Phosphoserine phosphatase (Psph), Mus musculus [Q99LS3] (entries 1 to 183 of 367)

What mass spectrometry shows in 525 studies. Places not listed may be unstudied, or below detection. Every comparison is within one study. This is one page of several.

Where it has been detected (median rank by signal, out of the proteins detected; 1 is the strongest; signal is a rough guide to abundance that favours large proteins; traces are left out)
gastruloids; no. 270 of 5000 (1 study)
embryo; no. 310 of 5700 (1 study)
cancer-associated fibroblasts; no. 390 of 5500 (1 study)
induced regulatory T cells; no. 330 of 3800 (1 study)
LM3 cells; no. 460 of 5800 (1 study)
BMA3.1A7 cells; no. 450 of 5500 (1 study)
MEF cells; no. 520 of 5100 (1 study)
lung adenocarcinoma cells; no. 580 of 5500 (1 study)
small cell lung cancer cells; no. 610 of 5700 (1 study)
head; no. 630 of 5800 (1 study)
GT1-7 cells; no. 520 of 3700 (1 study)
CGR8 cells; no. 710 of 6000 (1 study)
spermatocytes; no. 760 of 7000 (1 study)
cortical cultures; no. 600 of 4200 (1 study)
Pfa1 embryonic fibroblasts; no. 410 of 1900 (1 study)
cortical cultures (Mus musculus with Human alphaherpesvirus 1); no. 630 of 4100 (1 study)
pancreatic cancer cells; no. 830 of 7100 (1 study)
immortalized bone marrow-derived macrophages; no. 710 of 5100 (3 studies, 710 to 1800)
Neuro-2a cells; no. 780 of 5200 (4 studies, 270 to 1100)
RAW264.7 cells; no. 800 of 5300 (3 studies, 560 to 1100)
activated T cells; no. 530 of 2300 (1 study)
pluripotent stem cells; no. 950 of 7000 (1 study)
pancreatic cancer organoids; no. 820 of 5100 (1 study)
ML-1 cells; no. 980 of 7000 (1 study)
mIMCD-3 cells; no. 830 of 5100 (2 studies, 490 to 1200)
MIN6 cells; no. 890 of 5600 (2 studies, 890 to 900)
Pfa1 cells; no. 760 of 4100 (1 study)
RIL-175 cells; no. 520 of 1900 (1 study)
C2C12 cells; no. 980 of 6100 (2 studies, 820 to 1100)
CD8+ T cells; no. 1000 of 6500 (14 studies, middle half 810 to 1300)
reprogrammed hepatocytes; no. 800 of 3800 (1 study)
hippocampal neurons; no. 1100 of 7300 (2 studies, 730 to 1500)
hepatoma cells; no. 1200 of 8600 (1 study)
NCU10K cells; no. 820 of 3600 (1 study)
C2C12 myoblasts; no. 570 of 1700 (1 study)
CD4+ T cells; no. 1200 of 6600 (8 studies, middle half 790 to 1700)
paw skin; no. 1200 of 6900 (2 studies, 1100 to 1300)
cytotoxic T cells; no. 1200 of 6600 (5 studies, 1000 to 2200)
CT26 cells; no. 670 of 2100 (1 study)
RAW264.7 cells (Mus musculus with Streptococcus suis); no. 780 of 2800 (1 study)
Th2 cells; no. 1300 of 7200 (2 studies, 510 to 2000)
astrocytes; no. 1200 of 6800 (2 studies, 1100 to 1400)
pre-B cells; no. 830 of 3100 (1 study)
cortical neurons; no. 1100 of 5200 (8 studies, middle half 690 to 2200)
CLU177 cells; no. 1000 of 4100 (1 study)
BV-2 cells; no. 1200 of 6100 (4 studies, 980 to 1400)
NIH-3T3 cells; no. 1000 of 4300 (9 studies, middle half 660 to 1400)
skin; no. 1100 of 5100 (2 studies, 740 to 1500)
fibroblasts; no. 1300 of 6400 (2 studies, 800 to 1700)
T-cell blasts; no. 1000 of 4100 (1 study)
neural progenitor cells; no. 780 of 2400 (3 studies, 740 to 1400)
kidney medullary cells; no. 1000 of 4200 (1 study)
embryonic fibroblasts; no. 1200 of 5500 (23 studies, middle half 590 to 1800)
AML12 cells; no. 1000 of 4100 (3 studies, 910 to 1500)
thymus; no. 1400 of 7800 (3 studies, 1200 to 1500)
nucleus accumbens; no. 1200 of 5400 (1 study)
peripheral nerve; no. 900 of 2900 (1 study)
midbrain; no. 1200 of 5100 (1 study)
neural stem cells; no. 1000 of 3600 (4 studies, 350 to 2100)
colon (Mus musculus with Citrobacter rodentium); no. 1200 of 4700 (1 study)
spermatogonia; no. 1300 of 5900 (2 studies, 1000 to 1600)
NSC-34 cells; no. 1400 of 6300 (1 study)
Th17 cells; no. 950 of 3100 (1 study)
TtT/GF cells; no. 760 of 2000 (1 study)
γδT17 cells; no. 1300 of 6100 (1 study)
IMG microglial cells; no. 1500 of 7700 (2 studies, 1200 to 1800)
pancreas; no. 1500 of 7000 (3 studies, 1300 to 1500)
cortico-hippocampal neurons; no. 1100 of 3800 (1 study)
immortalized macrophages; no. 1000 of 3400 (2 studies, 730 to 1400)
embryonic stem cells; no. 1300 of 5000 (24 studies, middle half 970 to 1600)
Hepa 1-6 cells; no. 1400 of 6100 (2 studies, 1300 to 1500)
adipose tissue; no. 1500 of 6500 (1 study)
visceral adipose tissue; no. 1500 of 6300 (2 studies, 780 to 2100)
bEnd.3 cells; no. 1400 of 5300 (2 studies, 890 to 1800)
pancreatic epithelial cells; no. 1400 of 5400 (1 study)
natural killer cells; no. 1300 of 4600 (2 studies, 930 to 1700)
marginal zone B cells; no. 1400 of 4900 (1 study)
splenic marginal zone B cells; no. 1400 of 4900 (1 study)
epididymal white adipose tissue; no. 1400 of 4800 (5 studies, 1300 to 1900)
MPC3 cells; no. 1000 of 2500 (1 study)
reticulocytes; no. 900 of 2000 (1 study)
pericytes; no. 1400 of 5000 (1 study)
lung fibroblasts; no. 1700 of 7100 (1 study)
inhibitory forebrain neurons; no. 1300 of 3800 (1 study)
iKras PDAC cells; no. 1500 of 5100 (1 study)
lymph node T cells; no. 1700 of 7000 (1 study)
hippocampal slice culture; no. 880 of 1800 (1 study)
B16 cells; no. 1600 of 5600 (1 study)
bone marrow; no. 1900 of 7600 (2 studies, 1400 to 2300)
hypothalamus; no. 1700 of 6200 (6 studies, 1000 to 2600)
embryonic cerebral cortex; no. 1700 of 6200 (2 studies, 1400 to 2000)
blood myeloid cells; no. 1700 of 6000 (1 study)
subcutaneous adipose tissue; no. 1700 of 6200 (2 studies, 1400 to 2100)
B16-F10 cells; no. 1900 of 7400 (1 study)
dorsal root ganglion; no. 2100 of 8800 (2 studies, 1800 to 2400)
neural retina; no. 1800 of 6200 (2 studies, 1800 to 1900)
retina; no. 1500 of 4500 (12 studies, middle half 1100 to 2200)
muscle stem cells; no. 1900 of 6900 (1 study)
calvarial osteoblasts; no. 1600 of 4800 (1 study)
cortex; no. 1500 of 4200 (3 studies, 520 to 2500)
activated B cells; no. 2000 of 7800 (2 studies, 2000 to 2100)
Y1 cells; no. 1400 of 3400 (1 study)
intestinal organoids; no. 1700 of 5300 (2 studies, 1200 to 2100)
sciatic nerve; no. 1900 of 6400 (5 studies, 910 to 2700)
saliva; no. 1200 of 2700 (1 study)
cerebellum; no. 1900 of 6300 (6 studies, 1400 to 4000)
sperm; no. 1500 of 4200 (3 studies, 1200 to 1800)
subcutaneous white adipose tissue; no. 1800 of 6100 (3 studies, 1800 to 2600)
hippocampus; no. 1600 of 4400 (36 studies, middle half 1300 to 2200)
tenocytes; no. 1900 of 6200 (1 study)
naive CD8+ T cells; no. 1700 of 4700 (2 studies, 1500 to 1800)
corpus callosum; no. 1700 of 5100 (2 studies, 1700 to 1800)
naive CD4+ T cells; no. 1500 of 3800 (3 studies, 1300 to 1600)
cerebral cortex; no. 1900 of 6300 (11 studies, middle half 1800 to 2100)
brown adipose tissue; no. 1700 of 4700 (8 studies, middle half 1400 to 2100)
spleen T cells; no. 1400 of 3300 (1 study)
skin fibroblasts; no. 1800 of 5400 (1 study)
neocortex; no. 1800 of 5100 (1 study)
leukemia stem cells; no. 2000 of 6100 (2 studies, 1900 to 2000)
E0771 cells; no. 2000 of 6000 (1 study)
brain; no. 1900 of 5600 (35 studies, middle half 1400 to 2300)
lung tumor-derived cells; no. 1100 of 1800 (1 study)
mixed forebrain culture; no. 1500 of 3300 (1 study)
activated CD4+ T cells; no. 1800 of 4600 (2 studies, 1700 to 1900)
pancreatic islets; no. 2200 of 7200 (4 studies, 1400 to 2600)
mammary tumor cells; no. 1400 of 2800 (2 studies, 900 to 1900)
gonadal adipose tissue; no. 2100 of 6400 (1 study)
pelvis; no. 2100 of 6100 (1 study)
activated splenocytes; no. 1900 of 5000 (1 study)
blood progenitor cells; no. 2500 of 8300 (1 study)
primary myoblasts; no. 1900 of 5000 (2 studies, 1100 to 2800)
N9 microglia; no. 2200 of 6300 (1 study)
T cells; no. 2200 of 6100 (3 studies, 1100 to 3500)
MH22a cells; no. 2200 of 6300 (1 study)
calvaria; no. 1900 of 4600 (1 study)
LLC cells; no. 2100 of 5500 (1 study)
spinal cord neural stem cells; no. 2100 of 5400 (1 study)
spleen B cells; no. 2200 of 5900 (2 studies, 1500 to 2900)
spleen; no. 2500 of 7500 (9 studies, middle half 2200 to 3200)
lens fiber cells; no. 1400 of 2400 (1 study)
bone marrow monocytes; no. 1800 of 4100 (1 study)
kidney tubules; no. 2200 of 6100 (2 studies, 2200 to 2300)
neuroblastoma tumor; no. 2600 of 8200 (2 studies, 1900 to 3300)
renal proximal tubule cells; no. 1300 of 2000 (1 study)
cortical neurons (Mus musculus with West Nile virus); no. 2000 of 4800 (1 study)
jejunum; no. 2100 of 5400 (3 studies, 1500 to 4200)
podocytes; no. 2200 of 5500 (2 studies, 2100 to 2200)
forearm bone; no. 2400 of 6400 (1 study)
cultured microglia; no. 2500 of 7000 (1 study)
round spermatids; no. 2300 of 6100 (2 studies, 1700 to 3000)
glomerulus; no. 2400 of 6100 (3 studies, 1300 to 3500)
preosteoclasts; no. 2300 of 5600 (1 study)
B cells; no. 2500 of 6800 (2 studies, 2100 to 2900)
hematopoietic progenitor cells; no. 2500 of 6600 (1 study)
C2C12 myotubes; no. 1900 of 3700 (4 studies, 560 to 3700)
blastocyst; no. 2100 of 4400 (3 studies, 660 to 2900)
femur; no. 2500 of 6200 (1 study)
dentate gyrus; no. 1900 of 3800 (2 studies, 1200 to 2600)
kidney glomerulus; no. 3000 of 8800 (1 study)
forepaw; no. 1900 of 3500 (1 study)
lens; no. 1800 of 3200 (1 study)
brain endothelial cells; no. 2600 of 6400 (2 studies, 1700 to 3400)
spinal cord macrophages; no. 3000 of 8400 (1 study)
full-grown oocytes; no. 1900 of 3400 (1 study)
Paneth cells (Mus musculus with Salmonella enterica); no. 2200 of 4600 (1 study)
spinal cord; no. 2400 of 5400 (2 studies, 1300 to 3500)
bone marrow-derived macrophages; no. 2600 of 6200 (7 studies, 1800 to 4100)
Paneth cells; no. 2200 of 4600 (1 study)
rectus femoris muscle; no. 1700 of 2700 (1 study)
striatum; no. 2500 of 5700 (7 studies, 1100 to 4800)
bone marrow inflammatory monocytes; no. 2800 of 6700 (1 study)
lung tumor; no. 2600 of 5500 (1 study)
testis; no. 2700 of 6200 (6 studies, 1200 to 3100)
soleus muscle; no. 2400 of 4800 (3 studies, 2300 to 3200)
ovary; no. 3000 of 6900 (2 studies, 2800 to 3100)
back skin; no. 2200 of 3600 (1 study)
stomach; no. 3200 of 7700 (3 studies, 3000 to 3500)
forebrain; no. 3200 of 7600 (1 study)
kidney; no. 2800 of 5800 (18 studies, middle half 2000 to 3100)
splenic red pulp macrophages; no. 3000 of 6400 (1 study)
aorta; no. 2500 of 4600 (2 studies, 2200 to 2900)
bone marrow neutrophils; no. 2400 of 4200 (1 study)
nucleus pulposus; no. 2400 of 4300 (1 study)